PC P-18:1_18:1

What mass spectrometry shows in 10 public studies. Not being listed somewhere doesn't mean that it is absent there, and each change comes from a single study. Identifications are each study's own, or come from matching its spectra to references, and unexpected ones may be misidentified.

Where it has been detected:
blood plasma (Mus musculus) — 3 studies
right ventricle (Ovis aries) — 2 studies
subcutaneous adipose tissue (Homo sapiens) — 1 study
visceral adipose tissue (Homo sapiens) — 1 study
blood plasma (Homo sapiens) — 1 study
HT-1080 cells (Homo sapiens) — 1 study
heart (Mus musculus) — 1 study
heart ventricle (Mus musculus) — 1 study

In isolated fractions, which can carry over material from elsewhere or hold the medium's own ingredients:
skeletal muscle, mitochondria (Homo sapiens) — 1 study
kidney cortex, mitochondria (Rattus norvegicus) — 1 study

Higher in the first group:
alkylglycerol diet vs standard chow, in dilated cardiomyopathy, in blood plasma of 26-week-old female mice: 3.7-fold (n=7)
alkylglycerol diet vs standard chow, in non-transgenic mice, in blood plasma of 26-week-old female mice: 3.5-fold (n=11)
alkylglycerol diet vs standard chow, in dilated cardiomyopathy, in blood plasma of 26-week-old male mice: 3.1-fold (n=8)
dilated cardiomyopathy vs non-transgenic, both on standard chow, in ventricles of 26-week-old female mice: 3.1-fold (n=8)
alkylglycerol diet vs standard chow, in non-transgenic mice, in ventricles of 26-week-old female mice: 2.2-fold (n=11)
dilated cardiomyopathy vs non-transgenic, both on standard chow, in ventricles of 26-week-old male mice: 3.2-fold (n=7)
alkylglycerol diet vs standard chow, in non-transgenic mice, in ventricles of 26-week-old male mice: 1.7-fold (n=7)
caPI3K transgene (homozygous) vs non-transgenic, females, in ventricles of approximately 20-week-old female FVB/N mice: 1.9-fold (n=12)
caPI3K transgene (heterozygous) vs non-transgenic, females, in ventricles of approximately 20-week-old female FVB/N mice: 1.7-fold (n=9)
caPI3K transgene (homozygous) vs non-transgenic, males, in ventricles of approximately 20-week-old male FVB/N mice: 2.1-fold (n=8)

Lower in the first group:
streptozotocin-induced diabetes (16 weeks) vs non-diabetic vehicle, in blood plasma of adult male FVB/NJ mice: 1.6-fold (n=6)
dnPI3K transgene (homozygous) vs non-transgenic, females, in ventricles of approximately 20-week-old female FVB/N mice: 1.9-fold (n=11)
dnPI3K transgene (heterozygous) vs non-transgenic, females, in ventricles of approximately 20-week-old female FVB/N mice: 1.7-fold (n=10)
dnPI3K transgene (homozygous) vs non-transgenic, males, in ventricles of approximately 20-week-old male FVB/N mice: 1.9-fold (n=7)
dnPI3K transgene (heterozygous) vs non-transgenic, males, in ventricles of approximately 20-week-old male FVB/N mice: 1.7-fold (n=10)